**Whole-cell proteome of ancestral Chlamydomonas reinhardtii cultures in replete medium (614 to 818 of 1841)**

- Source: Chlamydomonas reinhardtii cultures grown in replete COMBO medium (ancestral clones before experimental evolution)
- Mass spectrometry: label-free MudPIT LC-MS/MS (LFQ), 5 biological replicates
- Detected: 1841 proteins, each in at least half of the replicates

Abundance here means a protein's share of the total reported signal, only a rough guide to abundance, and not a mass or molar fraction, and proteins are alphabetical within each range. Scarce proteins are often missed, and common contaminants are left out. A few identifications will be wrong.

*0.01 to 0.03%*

| gene | protein |
| --- | --- |
| CHLRE_01g000900v5 | Uncharacterized protein |
| CHLRE_01g004300v5 | Asparagine synthetase [glutamine-hydrolyzing] |
| CHLRE_01g014350v5 | Glutaredoxin-dependent peroxiredoxin |
| CHLRE_01g028950v5 | Rhodanese domain-containing protein |
| CHLRE_01g050850v5 | Serine/threonine-protein phosphatase |
| CHLRE_01g054850v5 | Uncharacterized protein |
| CHLRE_01g062172v5 | Histone H2B |
| CHLRE_02g080700v5 | Uncharacterized protein |
| CHLRE_02g084000v5 | Uncharacterized protein |
| CHLRE_02g088000v5 | Prohibitin |
| CHLRE_02g093450v5 | fructose-bisphosphate aldolase |
| CHLRE_02g094450v5 | Pherophorin domain-containing protein |
| CHLRE_02g098450v5 | Elongation factor Tu, chloroplastic |
| CHLRE_02g099850v5 | Pyruvate dehydrogenase E1 component subunit alpha |
| CHLRE_02g104900v5 | Obg-like ATPase 1 |
| CHLRE_02g108450v5 | Uncharacterized protein |
| CHLRE_02g119550v5 | Uncharacterized protein |
| CHLRE_02g142351v5 | Thioredoxin domain-containing protein |
| CHLRE_02g142687v5 | ADP-ribosylation factor |
| CHLRE_03g144627v5 | plant cystathionine gamma-synthase |
| CHLRE_03g144707v5 | phosphoglucomutase (alpha-D-glucose-1,6-bisphosphate-dependent) |
| CHLRE_03g146527v5 | glutamate-5-semialdehyde dehydrogenase |
| CHLRE_03g154550v5 | Pyrroline-5-carboxylate reductase |
| CHLRE_03g156050v5 | Ribosome-recycling factor, chloroplastic |
| CHLRE_03g181500v5 | 4-alpha-glucanotransferase |
| CHLRE_03g182800v5 | alanine--glyoxylate transaminase |
| CHLRE_03g190500v5 | Glucosidase II subunit alpha |
| CHLRE_03g195200v5 | Uncharacterized protein |
| CHLRE_04g217910v5 | Uncharacterized protein |
| CHLRE_04g219950v5 | RRM domain-containing protein |
| CHLRE_04g220200v5 | RCK N-terminal domain-containing protein |
| CHLRE_05g233305v5 | Uncharacterized protein |
| CHLRE_05g237400v5 | diaminopimelate epimerase |
| CHLRE_05g237700v5 | Nucleolar protein 10 |
| CHLRE_05g240800v5 | Uncharacterized protein |
| CHLRE_05g245900v5 | Branched-chain-amino-acid aminotransferase |
| CHLRE_05g245950v5 | Dynamin-related GTPase |
| CHLRE_06g257150v5 | Uncharacterized protein |
| CHLRE_06g258733v5 | 2-isopropylmalate synthase |
| CHLRE_06g261800v5 | Uncharacterized protein |
| CHLRE_06g273300v5 | threonine--tRNA ligase |
| CHLRE_06g275100v5 | RRM domain-containing protein |
| CHLRE_06g278148v5 | 2-hydroxy-3-oxopropionate reductase |
| CHLRE_06g278195v5 | Uncharacterized protein |
| CHLRE_06g278255v5 | Uncharacterized protein |
| CHLRE_06g279850v5 | NAD(P)-binding domain-containing protein |
| CHLRE_06g282500v5 | Large ribosomal subunit protein uL23c |
| CHLRE_06g294450v5 | NADP-dependent oxidoreductase domain-containing protein |
| CHLRE_06g296600v5 | Lumazine-binding domain-containing protein |
| CHLRE_06g300800v5 | Uncharacterized protein |
| CHLRE_06g304800v5 | Epidermal growth factor receptor substrate 15 |
| CHLRE_07g313700v5 | glutamate--tRNA ligase |
| CHLRE_07g315750v5 | Ketoreductase domain-containing protein |
| CHLRE_07g316000v5 | Uncharacterized protein |
| CHLRE_07g318750v5 | Phosphoribosylformylglycinamidine cyclo-ligase |
| CHLRE_07g331500v5 | ATP-dependent Clp protease proteolytic subunit |
| CHLRE_07g341550v5 | Uncharacterized protein |
| CHLRE_07g346950v5 | Uncharacterized protein |
| CHLRE_07g352000v5 | Uncharacterized protein |
| CHLRE_07g356400v5 | GMP phosphodiesterase delta subunit domain-containing protein |
| CHLRE_08g359600v5 | Uncharacterized protein |
| CHLRE_08g366400v5 | Ubiquitin receptor RAD23 |
| CHLRE_08g379200v5 | Uncharacterized protein |
| CHLRE_08g382950v5 | Uncharacterized protein |
| CHLRE_08g385200v5 | Small nuclear ribonucleoprotein E |
| CHLRE_09g386735v5 | Acetyltransferase component of pyruvate dehydrogenase complex |
| CHLRE_09g388467v5 | Guanosine nucleotide diphosphate dissociation inhibitor |
| CHLRE_09g393700v5 | Peptidase M11 gametolysin domain-containing protein |
| CHLRE_09g394102v5 | Guanylate kinase 1 |
| CHLRE_09g396252v5 | glutathione-disulfide reductase |
| CHLRE_09g402775v5 | SPX domain-containing protein |
| CHLRE_09g405050v5 | Uncharacterized protein |
| CHLRE_09g405850v5 | NADH dehydrogenase subunit 7 |
| CHLRE_09g407700v5 | Uncharacterized protein |
| CHLRE_09g410250v5 | Uncharacterized protein |
| CHLRE_09g411100v5 | Plectin/eS10 N-terminal domain-containing protein |
| CHLRE_09g411900v5 | Serine hydroxymethyltransferase |
| CHLRE_09g416750v5 | CCT-beta |
| CHLRE_10g443250v5 | T-complex protein 1 subunit gamma |
| CHLRE_10g445050v5 | RCK C-terminal domain-containing protein |
| CHLRE_10g452450v5 | Uncharacterized protein |
| CHLRE_10g456750v5 | GST N-terminal domain-containing protein |
| CHLRE_10g462250v5 | RRM domain-containing protein |
| CHLRE_11g467578v5 | Ribosomal eL28/Mak16 domain-containing protein |
| CHLRE_11g467759v5 | Uncharacterized protein |
| CHLRE_11g467767v5 | NADH dehydrogenase [ubiquinone] 1 alpha subcomplex subunit 12 |
| CHLRE_11g474800v5 | Ornithine aminotransferase |
| CHLRE_11g476550v5 | Enoyl reductase (ER) domain-containing protein |
| CHLRE_11g481500v5 | Uncharacterized protein |
| CHLRE_12g490500v5 | Uncharacterized protein |
| CHLRE_12g492300v5 | NADH:ubiquinone oxidoreductase subunit 10 |
| CHLRE_12g492600v5 | FAS1 domain-containing protein |
| CHLRE_12g495850v5 | 3-oxoacyl-[acyl-carrier-protein] reductase |
| CHLRE_12g498550v5 | Magnesium-protoporphyrin IX methyltransferase C-terminal domain-containing protein |
| CHLRE_12g500950v5 | ATP-dependent Clp protease proteolytic subunit |
| CHLRE_12g505850v5 | 20 kDa chaperonin, chloroplastic |
| CHLRE_12g507400v5 | Long-chain-fatty-acid--CoA ligase |
| CHLRE_12g511850v5 | Protein kinase domain-containing protein |
| CHLRE_12g516450v5 | Uncharacterized protein |
| CHLRE_12g517900v5 | Protein translocase subunit SecA |
| CHLRE_12g531900v5 | Flavodoxin-like domain-containing protein |
| CHLRE_12g534450v5 | Uncharacterized protein |
| CHLRE_12g543350v5 | S-(hydroxymethyl)glutathione dehydrogenase |
| CHLRE_12g547150v5 | Uncharacterized protein |
| CHLRE_12g551800v5 | Nudix hydrolase domain-containing protein |
| CHLRE_12g555150v5 | Putative NADH:ubiquinone oxidoreductase 17.8 kDa subunit |
| CHLRE_13g568400v5 | AAA+ ATPase domain-containing protein |
| CHLRE_13g588100v5 | Peptidyl-prolyl cis-trans isomerase |
| CHLRE_13g588700v5 | Uncharacterized protein |
| CHLRE_13g602350v5 | indole-3-glycerol-phosphate synthase |
| CHLRE_13g602650v5 | Rhodanese domain-containing protein |
| CHLRE_13g605650v5 | Aldehyde dehydrogenase domain-containing protein |
| CHLRE_13g607050v5 | Sulfurtransferase |
| CHLRE_14g615000v5 | Peptide-methionine (R)-S-oxide reductase |
| CHLRE_14g624201v5 | Thioredoxin domain-containing protein |
| CHLRE_15g636050v5 | TPM domain-containing protein |
| CHLRE_16g651923v5 | prolycopene isomerase |
| CHLRE_16g677026v5 | Pyruvate dehydrogenase E1 component subunit beta |
| CHLRE_16g687294v5 | Ferredoxin thioredoxin reductase alpha chain domain-containing protein |
| CHLRE_16g687966v5 | SAM domain-containing protein |
| CHLRE_16g688550v5 | Uncharacterized protein |
| CHLRE_16g689700v5 | D-isomer specific 2-hydroxyacid dehydrogenase NAD-binding domain-containing protein |
| CHLRE_16g691552v5 | NADH:ubiquinone reductase (non-electrogenic) |
| CHLRE_16g693500v5 | Hydroxyproline-rich cell wall protein |
| CHLRE_17g699000v5 | Phosphate acetyltransferase |
| CHLRE_17g701650v5 | 60S ribosomal protein L27 |
| CHLRE_17g705400v5 | Proteasome subunit alpha type |
| CHLRE_17g709850v5 | Probable acetate kinase |
| CHLRE_17g717850v5 | Pherophorin domain-containing protein |
| CHLRE_17g719900v5 | CBM20 domain-containing protein |
| CHLRE_17g726750v5 | Phospho-2-dehydro-3-deoxyheptonate aldolase |
| CHLRE_18g749447v5 | ACT domain-containing protein |
| CHLRE_24g755497v5 | Uncharacterized protein |
| Cre01.g052250.t1.2 |  |
| Cre02.g076900.t1.1 |  |
| Cre03.g144807.t1.1 |  |
| Cre04.g222750.t1.1 |  |
| Cre08.g358538.t1.1 |  |
| Cre09.g387171.t2.1 |  |
| Cre12.g509650.t1.2 |  |
| Q39618 | SF-assemblin |
| RBCS1 | Ribulose bisphosphate carboxylase small subunit, chloroplastic 1 |
| rpl16 | Large ribosomal subunit protein uL16c |
| rps19 | Small ribosomal subunit protein uS19c |
| rps2-2 | Putative ribosomal protein uS2-like |
| ycf78 | Uncharacterized membrane protein ycf78 |

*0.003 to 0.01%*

| symbol | protein |
| --- | --- |
| CHLRE_01g004450v5 | Uncharacterized protein |
| CHLRE_01g004500v5 | Aconitase/3-isopropylmalate dehydratase large subunit alpha/beta/alpha domain-containing protein |
| CHLRE_01g009350v5 | Agmatine deiminase |
| CHLRE_01g015000v5 | acetylglutamate kinase |
| CHLRE_01g021600v5 | RNA helicase |
| CHLRE_01g026450v5 | RRM domain-containing protein |
| CHLRE_01g030850v5 | Proteasome subunit alpha type |
| CHLRE_01g055453v5 | ACT domain-containing protein |
| CHLRE_02g090850v5 | Clp R domain-containing protein |
| CHLRE_02g111450v5 | Uncharacterized protein |
| CHLRE_02g143000v5 | Glycerol-3-phosphate acyltransferase, chloroplastic |
| CHLRE_03g172950v5 | Uncharacterized protein |
| CHLRE_03g194350v5 | Proton pump-interactor 1 |
| CHLRE_03g199647v5 | RNA helicase |
| CHLRE_03g199900v5 | eIF-4F 25 kDa subunit |
| CHLRE_03g200250v5 | Uncharacterized protein |
| CHLRE_04g217550v5 | Eukaryotic translation initiation factor 3 subunit C |
| CHLRE_04g221550v5 | Uncharacterized protein |
| CHLRE_04g226850v5 | Uncharacterized protein |
| CHLRE_05g234638v5 | amidophosphoribosyltransferase |
| CHLRE_05g238687v5 | Pherophorin domain-containing protein |
| CHLRE_05g246800v5 | GUN4-like domain-containing protein |
| CHLRE_06g251650v5 | SPX domain-containing protein |
| CHLRE_06g262100v5 | glutathione-disulfide reductase |
| CHLRE_06g273000v5 | Uncharacterized protein |
| CHLRE_06g284750v5 | Tr-type G domain-containing protein |
| CHLRE_06g292000v5 | VHS domain-containing protein |
| CHLRE_07g314150v5 | Zeta-carotene desaturase |
| CHLRE_08g365400v5 | 50S ribosomal protein L31 |
| CHLRE_08g378050v5 | Mitochondrial NADH:ubiquinone oxidoreductase 16 kDa subunit |
| CHLRE_09g396800v5 | Uncharacterized protein |
| CHLRE_09g411200v5 | Uncharacterized protein |
| CHLRE_09g416150v5 | Mitochondrial NADH:ubiquinone oxidoreductase 19 kDa subunit |
| CHLRE_09g417200v5 | Uncharacterized protein |
| CHLRE_10g429100v5 | proline--tRNA ligase |
| CHLRE_10g446350v5 | PsbP C-terminal domain-containing protein |
| CHLRE_10g449550v5 | Glutaredoxin-dependent peroxiredoxin |
| CHLRE_11g467547v5 | glutamate--tRNA ligase |
| CHLRE_11g467590v5 | Uncharacterized protein |
| CHLRE_12g496750v5 | NADH:ubiquinone oxidoreductase subunit 8 |
| CHLRE_12g500500v5 | Methyltransferase |
| CHLRE_12g525200v5 | Nucleolar protein 56 |
| CHLRE_13g565850v5 | Coatomer subunit alpha |
| CHLRE_13g567450v5 | Uncharacterized protein |
| CHLRE_14g621751v5 | UTP-monosaccharide-1-phosphate uridylyltransferase |
| CHLRE_16g650600v5 | Tyrosine-protein kinase ephrin type A/B receptor-like domain-containing protein |
| CHLRE_16g664600v5 | NADH dehydrogenase [ubiquinone] 1 alpha subcomplex subunit 13 |
| CHLRE_16g672800v5 | mannose-1-phosphate guanylyltransferase |
| CHLRE_16g685550v5 | Cysteine synthase |
| CHLRE_16g687182v5 | SAM domain-containing protein |
| CHLRE_16g687350v5 | Acyl-coenzyme A oxidase |
| CHLRE_16g690431v5 | FAD-binding domain-containing protein |
| CHLRE_16g691000v5 | Elongation factor P |
| CHLRE_17g697650v5 | Prolyl endopeptidase |
| CHLRE_17g707900v5 | Uncharacterized protein |
| CHLRE_17g719500v5 | Amine oxidase domain-containing protein |
| CHLRE_17g722750v5 | Uncharacterized protein |
| CHLRE_17g741450v5 | Uncharacterized protein |
| Cre05.g247600.t1.2 |  |